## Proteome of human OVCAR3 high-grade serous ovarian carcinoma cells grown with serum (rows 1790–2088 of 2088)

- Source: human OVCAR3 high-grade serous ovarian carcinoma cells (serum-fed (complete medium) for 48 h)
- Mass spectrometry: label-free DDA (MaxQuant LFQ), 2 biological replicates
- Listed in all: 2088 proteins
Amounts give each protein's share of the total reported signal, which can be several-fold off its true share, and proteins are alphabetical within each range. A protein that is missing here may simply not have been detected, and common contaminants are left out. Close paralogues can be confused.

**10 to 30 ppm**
- AAK1
- ACOT9
- ACSL1
- ACSS1
- ADGRG1
- ADK
- ADSL
- ADSS2
- AFAP1
- AFG3L2
- AGTRAP
- AIP
- AKR1A1
- AMOTL2
- ANK3
- ANXA6
- AP1B1
- AP3B1
- APOOL
- ARFGEF1
- ATAD1
- BAIAP2L1
- BOP1
- BZW2
- C2orf49
- C6orf132
- CAPN2
- CBFB
- CCAR1
- CCDC43
- CCDC50
- CDC73
- CDKN2AIP
- CHERP
- CIAO1
- CKAP5
- CMC1
- COPS4
- COPS7A
- CPM
- CPSF3
- CXADR
- CYB5R3
- CYFIP1
- DCTD
- DCTN3
- DCUN1D1
- DDRGK1
- DDX20
- DDX23
- DDX39A
- DERL1
- DHFR/DHFR2
- DHRS4
- DHRS7
- DNAJB12
- DNAJC7
- DPM3
- DRAP1
- DSC2
- EBNA1BP2
- EIF3D
- ELMOD2
- EVPL
- FDFT1
- FLII
- FLYWCH2
- GAA
- GCA
- GNL1
- GNL3
- GPN1
- GSS
- GSTM3
- GTF2E1
- HACD3
- HEATR1
- HK1
- HMGA2
- INIP
- IPO9
- IST1
- IVD
- KCTD21
- KIDINS220
- KRAS
- KYAT3
- LAMTOR2
- LANCL1
- LEMD2
- LENG1
- LSG1
- LSM6
- LXN
- MAGED2
- MAGT1
- MAPK1
- METAP2
- MIA3
- MLEC
- MMAB
- MOCS2
- MRE11
- MRPL28
- MRPL38
- MRPL39
- MRPL4
- MRPL45
- MRPL50
- MRPS27
- MRTO4
- MTA1
- MTX1
- NAA15
- NAE1
- NCAM1
- NCK1
- NF2
- NIPSNAP3A
- NIT2
- NRBP1
- NSDHL
- NSF
- NUDCD1
- NUDCD2
- NUDCD3
- NUP37
- NUP50
- NUP54
- NXN
- OTUD6B
- OXCT1
- PCBD2
- PDCD2L
- PDXK
- PEPD
- PES1
- PIH1D1
- POLDIP2
- POLDIP3
- POLR2E
- PPIL3
- PPP1R10
- PPP2R2A/PPP2R2D
- PRKAR1A
- PRP4K
- PRPF3
- PRPF6
- PRPF8
- PSMD5
- PSPH
- QDPR
- QPRT
- RAB25
- RAB34
- RABAC1
- RAI14
- RBM27
- RBM33
- RBMS2
- RFC3
- RFC4
- RNF20
- RNMT
- RO60
- RPL35
- RPP30
- RRAS2
- RRP12
- SACM1L
- SAP130
- SART3
- SCARB2
- SCRIB
- SEC23A
- SEC61B
- SEC63
- SEPTIN8
- SLC25A12
- SLC39A14
- SLK
- SLTM
- SMARCA4
- SMARCB1
- SNAP23
- SNX6
- SPTLC2
- SRP54
- SSU72
- STAT3
- STRBP
- SURF6
- SWAP70
- SYNJ2BP
- TBL2
- THOC1
- THOC3
- TIPRL
- TMED2
- TMED5
- TMEM100
- TMEM165
- TMEM33
- TMX2
- TOLLIP
- TOM1
- TOM1L2
- TOX4/TOX3
- TP53I3
- TRNT1
- UBA6
- UBE2O
- UBE2R2
- UBL5
- UBXN7
- UCK2/UCK1
- UFC1
- UFD1
- UPF3B
- UPK3BL1/UPK3BL2
- UQCC2
- USP39
- UTP4
- VASP
- VMA21
- VRK1
- WDR36
- WDR75
- WIPF2
- XPO7
- ZNF622

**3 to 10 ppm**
- ACOT13
- ADNP
- BLVRB
- CERS2
- CIAO2A
- CIP2A
- COMMD9
- CUL3
- DCAF7
- DCTN4
- DCXR
- DIS3
- EIF2B2
- FKBP15
- FLOT2
- GBE1
- GMPPB
- GOLGA5
- HSD17B12
- IKBKG
- ILKAP
- INTS3
- KDM1A
- MACF1
- MAT2B
- MCM5
- MED22
- MRPL16
- MTREX
- NELFCD
- NPC1
- NUMB
- OSBP
- PGM3
- PITRM1
- PRMT5
- PRPS1/PRPS1L1
- PRPS2
- PTPN23
- RAB11FIP4/RAB11FIP3
- RABL3
- RAD50
- RBP1
- RDH11
- REEP5
- RRS1
- SCAMP2
- SEC61A1
- SLC4A1AP
- SMC1A
- SYNE2
- TBCD
- TEX10
- TGOLN2
- TMEM205
- TOR1AIP2
- UBR4
- WTAP
- YES1
- ZC3HAV1
- ZNF384/ZNF362

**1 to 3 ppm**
- ALDH5A1
- CEBPZ
- EXOC2
- FSCN1
- PFKM
- SMCHD1
- THOC5